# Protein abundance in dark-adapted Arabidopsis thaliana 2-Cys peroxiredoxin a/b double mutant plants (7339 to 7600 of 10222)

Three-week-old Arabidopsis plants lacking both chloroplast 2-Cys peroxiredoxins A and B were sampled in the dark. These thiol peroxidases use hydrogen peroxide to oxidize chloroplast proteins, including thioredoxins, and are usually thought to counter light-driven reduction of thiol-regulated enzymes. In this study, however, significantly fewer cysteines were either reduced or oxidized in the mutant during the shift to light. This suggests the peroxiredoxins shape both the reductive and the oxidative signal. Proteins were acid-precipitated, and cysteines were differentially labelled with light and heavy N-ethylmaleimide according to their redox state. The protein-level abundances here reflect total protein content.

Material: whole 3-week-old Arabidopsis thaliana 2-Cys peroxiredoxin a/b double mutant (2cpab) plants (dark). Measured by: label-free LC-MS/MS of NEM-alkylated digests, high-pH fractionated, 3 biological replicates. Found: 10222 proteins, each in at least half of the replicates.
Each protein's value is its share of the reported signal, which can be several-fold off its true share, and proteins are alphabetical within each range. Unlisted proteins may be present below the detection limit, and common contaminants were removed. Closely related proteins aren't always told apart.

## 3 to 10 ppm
Gene	Name
ABC1	Protein ABC transporter 1, mitochondrial
ABCE1	ABC transporter E family member 1
ABCF2	ABC transporter F family member 2
ABCG22	ABC transporter G family member 22
ABCG32	ABC transporter G family member 32
ACC2	Acetyl-CoA carboxylase 2
ALPHA-ADR	AP-2 complex subunit alpha-1
AMSH3	Associated molecule with the SH3 domain of STAM 3
ARK3	Kinesin-like protein
ARPC5A	Actin-related protein 2/3 complex subunit 5A
ASN3	Asparagine synthetase [glutamine-hydrolyzing]
At1g01450	Protein kinase superfamily protein
At1g04200	Dymeclin
At1g04930	Hydroxyproline-rich glycoprotein family protein
At1g07970	Cytochrome B561, amino-terminal protein
At1g11240	Ribosomal RNA-processing protein
At1g17360	F28G4.18 protein
AT1G17600	Disease resistance protein (TIR-NBS-LRR class) family
At1g18270	Ketose-bisphosphate aldolase class-II family protein
At1g22910	RNA-binding (RRM/RBD/RNP motifs) family protein
At1g29840	Alpha/beta-Hydrolases superfamily protein
At1g30130	AT1G30130 protein
At1g30440	BTB/POZ domain-containing protein At1g30440
At1g30700	Berberine bridge enzyme-like 8
At1g34750	Probable protein phosphatase 2C 10
At1g49170	At1g49170
At1g52370	50S ribosomal protein L22, chloroplastic
At1g55205	Ovule protein
AT1G56420	Antigenic heat-stable protein
At1g66090	Disease resistance protein (TIR-NBS class)
At1g68185	At1g68185
At1g70100	Neurofilament heavy protein
At1g71180	Probable 3-hydroxyisobutyrate dehydrogenase-like 3, mitochondrial
At1g73390	Endosomal targeting BRO1-like domain-containing protein
At1g78730	Putative FBD-associated F-box protein At1g78730
At1g78800	Alpha-1,3/1,6-mannosyltransferase ALG2
At2g03690	Ubiquinone biosynthesis protein COQ4 homolog, mitochondrial
At2g05310	Expressed protein
At2g13440	Glucose-inhibited division family A protein
At2g15220	At2g15220/F15A23.4
At2g20950	Phospholipase-like protein (PEARLI 4) family protein
At2g24230	Probable LRR receptor-like serine/threonine-protein kinase At2g24230
At2g26200	S-adenosyl-L-methionine-dependent methyltransferases superfamily protein
At2g34050	ATP synthase F1 complex assembly factor
At2g39360	Probable receptor-like protein kinase At2g39360
At2g40280	Probable methyltransferase PMT23
At2g41250	Haloacid dehalogenase-like hydrolase (HAD) superfamily protein
AT2G45630	D-isomer specific 2-hydroxyacid dehydrogenase family protein
At3g01860	Uncharacterized protein At3g01860
At3g02910	Putative gamma-glutamylcyclotransferase At3g02910
At3g03150	At3g03150
At3g04560	F7O18.3 protein
At3g06270	Probable protein phosphatase 2C 35
At3g12170	Chaperone DnaJ-domain superfamily protein
At3g13620	Probable polyamine transporter At3g13620
At3g15350	AT3g15350/K7L4_15
At3g20280	RING/FYVE/PHD zinc finger superfamily protein
At3g23540	Alpha/beta-Hydrolases superfamily protein
At3g23955	F-box family protein
AT3G28720	Transmembrane protein
At3g56120	tRNA (guanine(37)-N(1))-methyltransferase 1
At3g57940	RNA cytidine acetyltransferase
At3g58640	non-specific serine/threonine protein kinase
At3g62580	Late embryogenesis abundant protein (LEA) family protein
At4g00750	Probable methyltransferase PMT15
At4g04614	At4g04614
At4g06744	Uncharacterized protein At4g06744
At4g10140	Transmembrane protein
At4g18372	Small nuclear ribonucleoprotein family protein
At4g21770	RNA pseudouridine synthase 6, chloroplastic
At4g24810	Protein kinase superfamily protein
At4g27720	Molybdate-anion transporter
AT4G29400	Oxidoreductase/transition metal ion-binding protein (DUF3531)
At4g33180	Alpha/beta-Hydrolases superfamily protein
At4g33590	Transmembrane protein
At4g34310	Alpha/beta-Hydrolases superfamily protein
At4g37020	Initiation factor 4A-like protein
AT4G38490	Transmembrane protein
At4g38980	Uncharacterized protein At4g38980
At5g01210	AT5g01210/F7J8_190
At5g01950	Leucine-rich repeat protein kinase family protein
At5g04060	Probable methyltransferase PMT7
At5g09310	Probable gamma-secretase subunit PEN-2
At5g09450	Pentatricopeptide repeat-containing protein At5g09450, mitochondrial
AT5G12320	Ankyrin repeat family protein
At5g15810	tRNA (guanine(26)-N(2))-dimethyltransferase 1
At5g16040	Regulator of chromosome condensation (RCC1) family protein
At5g19030	RNA-binding (RRM/RBD/RNP motifs) family protein
AT5G25590	DNA ligase (DUF630 and DUF632)
At5g27670	Probable histone H2A.5
At5g27980	Late embryogenesis abundant protein 47
At5g39020	Probable receptor-like protein kinase At5g39020
At5g48840	Pantoate--beta-alanine ligase
At5g52180	Dbj|BAA83359.1
At5g52430	At5g52430
At5g52530	Dentin sialophosphoprotein-like protein
At5g59670	Receptor-like protein kinase At5g59670
AT5G65960	GTP binding protein
ATFDB2	F-box protein (DUF295)
ATG5	Autophagy protein 5
ATG6	AUTOPHAGY 6
ATHB-15	Homeobox-leucine zipper family protein / lipid-binding START domain-containing protein
ATI2	ATG8-interacting protein 2
AUG6	AUGMIN subunit 6
A_IG005I10.16	Receptor-like kinase
BBD2	Bifunctional nuclease 2
BKI1	BRI1 kinase inhibitor 1
BPP6	At3g08670
BSH	Chromatin structure-remodeling complex protein BSH
BZIP63	Basic leucine zipper 63
CAD8	Cinnamyl alcohol dehydrogenase 8
CBL3	Calcineurin B-like protein 3
CDC48D	Cell division control protein 48 homolog D
CFIS1	Pre-mRNA cleavage factor Im 25 kDa subunit 1
CFM3B	CRM-domain containing factor CFM3B, chloroplastic
CHR8	Chromatin remodeling 8
CIA1	Protein CIA1
CID9	Polyadenylate-binding protein-interacting protein 9
CML18	Probable calcium-binding protein CML18
CML26	Probable calcium-binding protein CML26
COAD	Phosphopantetheine adenylyltransferase
COIL	Coilin
CPL4	RNA polymerase II C-terminal domain phosphatase-like
CRK3	Cysteine-rich receptor-like protein kinase 3
CSTF77	Cleavage stimulation factor subunit 77
CUV	Pre-mRNA-splicing factor ATP-dependent RNA helicase DEAH7
CYP81F4	Cytochrome P450 81F4
DER2.2	Derlin-2.2
DGK7	Diacylglycerol kinase 7
dl4380w	At4g16710
DMP2	Protein DMP2
DOF4.6	Dof zinc finger protein DOF4.6
DRB1	Double-stranded RNA-binding protein 1
DSS1(I)	26S proteasome complex subunit SEM1
EHD2	EH domain-containing protein 2
EMB1923	At4g28210
ENODL17	Early nodulin-like protein 17
F14G6.4	AT1G76440 protein
FDM5	Factor of DNA methylation 5
FHA2	FHA domain-containing protein FHA2
FIB2	rRNA 2'-O-methyltransferase fibrillarin 2
FIP2	Protein FIP2
FKBP65	Peptidyl-prolyl cis-trans isomerase FKBP65
FOX2	Berberine bridge enzyme-like 4
GAUT3	Hexosyltransferase
GGB	Geranylgeranyl transferase type-1 subunit beta
GNA1	Glucosamine 6-phosphate N-acetyltransferase
GPL2	GLABROUS1 enhancer-binding protein-like 2
GRH1	GRR1-like protein 1
HAG1	Histone acetyltransferase GCN5
HNL	Alpha-hydroxynitrile lyase
HO3	Heme oxygenase 3, chloroplastic
HY2	Phytochromobilin:ferredoxin oxidoreductase, chloroplastic
IAR1	ZIP metal ion transporter family
INVA	Alkaline/neutral invertase A, mitochondrial
IPS3	Probable inositol 3-phosphate synthase isozyme 3
IPUT1	Inositol phosphorylceramide glucuronosyltransferase 1
IQM4	IQ domain-containing protein IQM4
JAL11	Jacalin-related lectin 11
KCS8	3-ketoacyl-CoA synthase 8
KIN13A	Kinesin-like protein KIN-13A
KIN2	Stress-induced protein KIN2
KLCR3	Tetratricopeptide repeat (TPR)-like superfamily protein
LA2	La protein 2
LACS3	Long chain acyl-CoA synthetase 3
LDL3	Lysine-specific histone demethylase 1 homolog 3
LIS	U4/U6 small nuclear ribonucleoprotein PRP4-like protein
LNK2	Agglutinin-like protein
LYK4	LysM domain receptor-like kinase 4
MAP65-6	65-kDa microtubule-associated protein 6
MAP70.3	Microtubule-associated protein 70-3
MBD5	Methyl-CpG-binding domain-containing protein 5
MBM17.11	U2 small nuclear ribonucleoprotein auxiliary factor-like protein
MBP1	Myrosinase-binding protein 1
MDC12.25	C2H2-like zinc finger protein
MEE49	At4g01560
MFC19.19	Leucine-rich repeat (LRR) family protein
MJB20.9	non-specific serine/threonine protein kinase
MON1	Vacuolar fusion protein MON1 homolog
MQJ16.7	Uncharacterized protein At5g22530
MRA19.13	AAA-type ATPase family protein
MRN17.9	Prolylcarboxypeptidase-like protein
MSI1	Histone-binding protein MSI1
MTG13.11	Low-density receptor-like protein
MUA22.21	Leucine-rich repeat protein kinase family protein
MUCI70	Probable hexosyltransferase MUCI70
MUF8.2	Disease resistance protein (TIR-NBS-LRR class) family
MXI22.13	At5g50410
NAC081	Protein ATAF2
NADK3	NAD(H) kinase 3
ND5	NADH-ubiquinone oxidoreductase chain 5
NEK2	Serine/threonine-protein kinase Nek2
NIH	RNA helicase
NOB1	RNA-binding NOB1-like protein
NRG2	Nitrate regulatory gene2 protein
NSL1	MACPF domain-containing protein NSL1
NUDT25	Nudix hydrolase 25
NUDT6	Nudix hydrolase 6
OEX1	DNA-directed DNA polymerase
OFUT31	O-fucosyltransferase 31
OMA1	Mitochondrial metalloendopeptidase OMA1
ORRM1	Organelle RRM domain-containing protein 1, chloroplastic
OSCA1	Hyperosmolality-gated Ca2+ permeable channel 1.1
OXR3	TLD-domain containing nucleolar protein
PANK1	Pantothenate kinase 1
PAPS1	Nuclear poly(A) polymerase 1
PBL3	Probable serine/threonine-protein kinase PBL3
PBL37	Protein kinase superfamily protein
PCMP-A3	Pentatricopeptide repeat-containing protein At1g71460, chloroplastic
PCRK2	Serine/threonine-protein kinase PCRK2
PDE191	Mitochondrial transcription termination factor family protein
PGM	Phosphoglycerate mutase-like protein
PICBP	Calmodulin binding protein PICBP
PIP5K7	Phosphatidylinositol 4-phosphate 5-kinase 7
PNG1	Peptide-N(4)-(N-acetyl-beta-glucosaminyl)asparagine amidase
PRA1A3	PRA1 family protein A3
PSF1	Partner of SLD five 1
QSOX1	Sulfhydryl oxidase 1
RBL4	RHOMBOID-like protein 4
RBOHD	Respiratory burst oxidase homolog protein D
RFK1	Probable LRR receptor-like serine/threonine-protein kinase At1g29720
RGTA1	Geranylgeranyl transferase type-2 subunit alpha 1
RH9	DEAD-box ATP-dependent RNA helicase 9, mitochondrial
RID1	Pre-mRNA-splicing factor ATP-dependent RNA helicase DEAH10
RIP3	ROP interactive partner 4
RIPK	Serine/threonine-protein kinase RIPK
RVE4	Protein REVEILLE 4
S-ACP-DES6	Stearoyl-[acyl-carrier-protein] 9-desaturase 6, chloroplastic
SAC3B	SAC3/GANP/Nin1/mts3/eIF-3 p25 family
SAV6	Flap endonuclease 1
SDN3	Small RNA degrading nuclease 3
SDR3a	Short-chain dehydrogenase reductase 3a
SERGT1	Peptidyl serine alpha-galactosyltransferase
SOK3	UPSTREAM OF FLC protein (DUF966)
SPO11-1	Spo11/DNA topoisomerase VI, subunit A protein
SRF1	Protein STRUBBELIG-RECEPTOR FAMILY 1
SRF3	Protein STRUBBELIG-RECEPTOR FAMILY 3
STR7	Rhodanese-like domain-containing protein 7
SWI3B	SWI/SNF complex subunit SWI3B
SYP41	Tlg2p-like protein a
T31B5_130	Protein TSSC4
T5P19_280	Cytochrome P450, family 94, subfamily D, polypeptide 2
TBL13	Protein trichome birefringence-like 13
TBL26	Protein trichome birefringence-like 26
TBL37	Protein trichome birefringence-like 37
TFCC	Tubulin-folding cofactor C
TIC	Time for coffee
TIM14-1	Mitochondrial import inner membrane translocase subunit TIM14-1
TMKL1	Putative kinase-like protein TMKL1
TMN1	Transmembrane 9 superfamily member 1
TMN7	Transmembrane 9 superfamily member 7
TMN8	Transmembrane 9 superfamily member 8
TMT2	Tonoplast monosaccharide transporter2
TRM4	LONGIFOLIA protein
TRME	At1g78010
UGE2	UDP-glucose 4-epimerase 2
UGT76C1	UDP-glycosyltransferase 76C1
UXS6	UDP-glucuronate decarboxylase
VPS2.2	Vacuolar protein sorting-associated protein 2 homolog 2
VSR3	Vacuolar-sorting receptor 3
WAT1	Protein WALLS ARE THIN 1
YLS8	mRNA splicing factor, thioredoxin-like U5 snRNP